== nucleoporin protein Ndc1-Nup protein (At1g73240), Arabidopsis thaliana ==

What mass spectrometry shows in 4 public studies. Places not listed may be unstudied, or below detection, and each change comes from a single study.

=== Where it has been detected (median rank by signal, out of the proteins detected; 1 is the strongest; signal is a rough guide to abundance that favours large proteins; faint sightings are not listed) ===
root — rank 4000 of 7600 (3 studies, 3900 to 4800)
shoot — rank 4100 of 6100 (2 studies, 4100 to 4200)

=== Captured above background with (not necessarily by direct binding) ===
PNET1-TurboID pull-down vs wild type — streptavidin pull-downs of biotinylated proteins from 4-day-old Arabidopsis thaliana seedlings — quantified only in PNET1-TurboID (n=2)